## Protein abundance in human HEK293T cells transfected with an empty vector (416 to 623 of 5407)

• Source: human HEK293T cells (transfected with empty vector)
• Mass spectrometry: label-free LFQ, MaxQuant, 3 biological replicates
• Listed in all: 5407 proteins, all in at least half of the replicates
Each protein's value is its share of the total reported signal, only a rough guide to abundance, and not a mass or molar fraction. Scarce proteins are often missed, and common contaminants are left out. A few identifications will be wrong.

Symbol	Description	Abundance (%)
PDCD5	Programmed cell death protein 5	0.05
CSNK2B	Casein kinase II subunit beta	0.05
SCO1	Protein SCO1 homolog, mitochondrial	0.05
RHOA	Transforming protein RhoA	0.049
EZR	Ezrin	0.049
RSL1D1	Ribosomal L1 domain-containing protein 1	0.049
EIF4G1	Eukaryotic translation initiation factor 4 gamma 1	0.049
APEX1	DNA repair nuclease/redox regulator APEX1	0.049
RAB1A	Ras-related protein Rab-1A	0.049
VDAC2	Non-selective voltage-gated ion channel VDAC2	0.049
RCN1	Reticulocalbin-1	0.049
FAU	Ubiquitin-like FUBI-ribosomal protein eS30 fusion protein	0.049
CS	Citrate synthase, mitochondrial	0.049
MYL12A/MYL12B/MYL9	Myosin regulatory light chain 12A	0.048
TFG	Protein TFG	0.048
FLNA	Filamin-A	0.048
TUBB8	Tubulin beta-8 chain	0.048
DUT	Deoxyuridine 5'-triphosphate nucleotidohydrolase, mitochondrial	0.048
VDAC3	Non-selective voltage-gated ion channel VDAC3	0.048
EIF5	Eukaryotic translation initiation factor 5	0.048
SNU13	NHP2-like protein 1	0.048
SAE1	SUMO-activating enzyme subunit 1	0.048
ATP5MK	ATP synthase F(0) complex subunit k, mitochondrial	0.048
ANP32E	Acidic leucine-rich nuclear phosphoprotein 32 family member E	0.048
BSG	Basigin	0.048
NAA35	N-alpha-acetyltransferase 35, NatC auxiliary subunit	0.048
TCOF1	Treacle protein	0.047
ATIC	Bifunctional purine biosynthesis protein ATIC	0.047
EIF6	Eukaryotic translation initiation factor 6	0.047
TSN	Translin	0.047
NAXE	NAD(P)H-hydrate epimerase	0.047
PCBD1	Pterin-4-alpha-carbinolamine dehydratase	0.047
GMPS	GMP synthase [glutamine-hydrolyzing]	0.047
TMED2	Transmembrane emp24 domain-containing protein 2	0.046
SSRP1	FACT complex subunit SSRP1	0.046
EIF4B	Eukaryotic translation initiation factor 4B	0.046
COX5A	Cytochrome c oxidase subunit 5A, mitochondrial	0.046
PRPS1	Ribose-phosphate pyrophosphokinase 1	0.046
GDI2	Rab GDP dissociation inhibitor beta	0.046
MYH9	Myosin-9	0.046
UBE2M	NEDD8-conjugating enzyme Ubc12	0.046
MYL6	Myosin light polypeptide 6	0.046
CHTOP	Chromatin target of PRMT1 protein	0.045
SLC16A1	Monocarboxylate transporter 1	0.045
PSMA1	Proteasome subunit alpha type-1	0.045
CTPS1	CTP synthase 1	0.045
BRIX1	Ribosome biogenesis protein BRX1 homolog	0.045
DSTN	Destrin	0.045
STRAP	Serine-threonine kinase receptor-associated protein	0.045
RPL37A	Large ribosomal subunit protein eL43	0.045
CAND1	Cullin-associated NEDD8-dissociated protein 1	0.045
EIF2S3/EIF2S3B	Eukaryotic translation initiation factor 2 subunit 3	0.045
PSMB2	Proteasome subunit beta type-2	0.045
HSP90AB4P	Putative heat shock protein HSP 90-beta 4	0.045
TOMM40	Mitochondrial import receptor subunit TOM40 homolog	0.045
COX4I1	Cytochrome c oxidase subunit 4 isoform 1, mitochondrial	0.045
EPRS1	Bifunctional glutamate/proline--tRNA ligase	0.045
PSMA7	Proteasome subunit alpha type-7	0.044
GSPT1	Eukaryotic peptide chain release factor GTP-binding subunit ERF3A	0.044
SERPINH1	Serpin H1	0.044
ETFA	Electron transfer flavoprotein subunit alpha, mitochondrial	0.044
PNP	Purine nucleoside phosphorylase	0.044
MCM3	DNA replication licensing factor MCM3	0.044
AHSA1	Activator of 90 kDa heat shock protein ATPase homolog 1	0.044
EIF2S1	Eukaryotic translation initiation factor 2 subunit 1	0.044
MTPN	Myotrophin	0.044
UBE2L3/UBE2L5	Ubiquitin-conjugating enzyme E2 L3	0.044
LTA4H	Leukotriene A-4 hydrolase	0.044
PSMB4	Proteasome subunit beta type-4	0.044
RAB7A	Ras-related protein Rab-7a	0.044
ELOB	Elongin-B	0.043
EWSR1	RNA-binding protein EWS	0.043
HSPH1	Heat shock protein 105 kDa	0.043
RBM8A	RNA-binding protein 8A	0.043
SARNP	SAP domain-containing ribonucleoprotein	0.043
SF3B3	Splicing factor 3B subunit 3	0.043
JPT1	Jupiter microtubule associated homolog 1	0.043
STOML2	Stomatin-like protein 2, mitochondrial	0.043
SNRPA1	U2 small nuclear ribonucleoprotein A'	0.043
RTCB	RNA-splicing ligase RtcB homolog	0.043
BTF3	Transcription factor BTF3	0.043
CAD	Multifunctional protein CAD	0.042
RBM14	RNA-binding protein 14	0.042
EIF2S2	Eukaryotic translation initiation factor 2 subunit 2	0.042
RCN2	Reticulocalbin-2	0.042
SFXN1	Sideroflexin-1	0.042
DDX5	Probable ATP-dependent RNA helicase DDX5	0.042
GTF2I	General transcription factor II-I	0.042
PSMB7	Proteasome subunit beta type-7	0.042
MAGOH	Protein mago nashi homolog	0.042
EIF3K	Eukaryotic translation initiation factor 3 subunit K	0.042
UBXN1	UBX domain-containing protein 1	0.041
CDC37	Hsp90 co-chaperone Cdc37	0.041
SEC13	Protein SEC13 homolog	0.041
SNRPC	U1 small nuclear ribonucleoprotein C	0.041
PDHB	Pyruvate dehydrogenase E1 component subunit beta, mitochondrial	0.041
TFAM	Transcription factor A, mitochondrial	0.041
LUC7L3	Luc7-like protein 3	0.041
RPS24	Small ribosomal subunit protein eS24	0.041
PSMA3	Proteasome subunit alpha type-3	0.041
API5	Apoptosis inhibitor 5	0.041
MYH14	Myosin-14	0.041
SEC61B	Protein transport protein Sec61 subunit beta	0.041
BCAP31	B-cell receptor-associated protein 31	0.041
PSMC2	26S proteasome regulatory subunit 7	0.041
SNRPB/SNRPN	Small nuclear ribonucleoprotein-associated proteins B and B'	0.041
ACY1	Aminoacylase-1	0.04
GARS1	Glycine--tRNA ligase	0.04
MCM7	DNA replication licensing factor MCM7	0.04
GSTO1	Glutathione S-transferase omega-1	0.04
PSMC5	26S proteasome regulatory subunit 8	0.04
MCM4	DNA replication licensing factor MCM4	0.04
TOMM22	Mitochondrial import receptor subunit TOM22 homolog	0.04
VCL	Vinculin	0.04
RPL39P5/RPL39	Putative ribosomal protein eL39-like 5	0.04
ETF1	Eukaryotic peptide chain release factor subunit 1	0.04
PSMC3	26S proteasome regulatory subunit 6A	0.04
ACAT1	Acetyl-CoA acetyltransferase, mitochondrial	0.039
TRA2A	Transformer-2 protein homolog alpha	0.039
RCC1	Regulator of chromosome condensation	0.039
PPM1F	Protein phosphatase 1F	0.039
DCTPP1	dCTP pyrophosphatase 1	0.039
KPNA2	Importin subunit alpha-1	0.039
PRKDC	DNA-dependent protein kinase catalytic subunit	0.039
DAZAP1	DAZ-associated protein 1	0.039
MCM2	DNA replication licensing factor MCM2	0.039
HACD3	Very-long-chain (3R)-3-hydroxyacyl-CoA dehydratase 3	0.038
AK1	Adenylate kinase isoenzyme 1	0.038
ACTN1	Alpha-actinin-1	0.038
PSMA2	Proteasome subunit alpha type-2	0.038
EIF3F	Eukaryotic translation initiation factor 3 subunit F	0.038
RPA2	Replication protein A 32 kDa subunit	0.038
SLC25A6	ADP/ATP translocase 3	0.038
MYO9B	Unconventional myosin-IXb	0.038
EIF3B	Eukaryotic translation initiation factor 3 subunit B	0.038
EPHX1	Epoxide hydrolase 1	0.038
GRHPR	Glyoxylate reductase/hydroxypyruvate reductase	0.038
CAPZA1	F-actin-capping protein subunit alpha-1	0.038
DRG1	Developmentally-regulated GTP-binding protein 1	0.038
COX5B	Cytochrome c oxidase subunit 5B, mitochondrial	0.038
EIF3H	Eukaryotic translation initiation factor 3 subunit H	0.038
CSNK2A1/CSNK2A3	Casein kinase II subunit alpha	0.038
RAB5C	Ras-related protein Rab-5C	0.037
SPG7	Mitochondrial inner membrane m-AAA protease component paraplegin	0.037
PFN2	Profilin-2	0.037
RPA3	Replication protein A 14 kDa subunit	0.037
PSPC1	Paraspeckle component 1	0.037
G3BP1	Ras GTPase-activating protein-binding protein 1	0.037
ATP5PO	ATP synthase peripheral stalk subunit OSCP, mitochondrial	0.037
AIFM1	Apoptosis-inducing factor 1, mitochondrial	0.037
EIF3G	Eukaryotic translation initiation factor 3 subunit G	0.037
SF3A1	Splicing factor 3A subunit 1	0.037
PDHA1	Pyruvate dehydrogenase E1 component subunit alpha, somatic form, mitochondrial	0.037
HSD17B12	Very-long-chain 3-oxoacyl-CoA reductase	0.037
CHMP1B	Charged multivesicular body protein 1b	0.037
KIF5B	Kinesin-1 heavy chain	0.037
PSMD1	26S proteasome non-ATPase regulatory subunit 1	0.037
ELOC	Elongin-C	0.036
PSMD3	26S proteasome non-ATPase regulatory subunit 3	0.036
FDPS	Farnesyl pyrophosphate synthase	0.036
CDC42	Cell division control protein 42 homolog	0.036
PFDN2	Prefoldin subunit 2	0.036
PGAM5	Serine/threonine-protein phosphatase PGAM5, mitochondrial	0.036
PHF6	PHD finger protein 6	0.036
EBP	3-beta-hydroxysteroid-Delta(8),Delta(7)-isomerase	0.036
HADHA	Trifunctional enzyme subunit alpha, mitochondrial	0.036
DBI	Acyl-CoA-binding protein	0.036
MCM6	DNA replication licensing factor MCM6	0.036
OAT	Ornithine aminotransferase, mitochondrial	0.036
CLTA	Clathrin light chain A	0.036
CBR1	Carbonyl reductase [NADPH] 1	0.036
FAM162A	Protein FAM162A	0.036
SLC3A2	Amino acid transporter heavy chain SLC3A2	0.036
GDI1	Rab GDP dissociation inhibitor alpha	0.036
RCC2	Protein RCC2	0.036
HSD17B10	3-hydroxyacyl-CoA dehydrogenase type-2	0.036
HUWE1	E3 ubiquitin-protein ligase HUWE1	0.036
FH	Fumarate hydratase, mitochondrial	0.035
BUB3	Mitotic checkpoint protein BUB3	0.035
DENR	Density-regulated protein	0.035
IPO7	Importin-7	0.035
SRI	Sorcin	0.035
MRPL12	Large ribosomal subunit protein bL12m	0.035
SF1	Splicing factor 1	0.035
RTN4	Reticulon-4	0.035
SNRPF	Small nuclear ribonucleoprotein F	0.035
KARS1	Lysine--tRNA ligase	0.035
PRMT5	Protein arginine N-methyltransferase 5	0.035
LETM1	Mitochondrial proton/calcium exchanger protein	0.035
BZW2	eIF5-mimic protein 1	0.035
ENSA	Alpha-endosulfine	0.035
DBN1	Drebrin	0.035
RAB10	Ras-related protein Rab-10	0.035
HSD17B4	Peroxisomal multifunctional enzyme type 2	0.035
OSBPL1A	Oxysterol-binding protein-related protein 1	0.035
UBA2	SUMO-activating enzyme subunit 2	0.035
UBE2I	SUMO-conjugating enzyme UBC9	0.035
MAZ	Myc-associated zinc finger protein	0.035
TXNDC5	Thioredoxin domain-containing protein 5	0.035
PSMD14	26S proteasome non-ATPase regulatory subunit 14	0.035
RBM39	RNA-binding protein 39	0.035
ACTR3	Actin-related protein 3	0.035
IDH1	Isocitrate dehydrogenase [NADP] cytoplasmic	0.035
PSMD10	26S proteasome non-ATPase regulatory subunit 10	0.035
UQCRC1	Cytochrome b-c1 complex subunit 1, mitochondrial	0.034
CDV3	Protein CDV3 homolog	0.034
MAT2A	S-adenosylmethionine synthase isoform type-2	0.034
MCM5	DNA replication licensing factor MCM5	0.034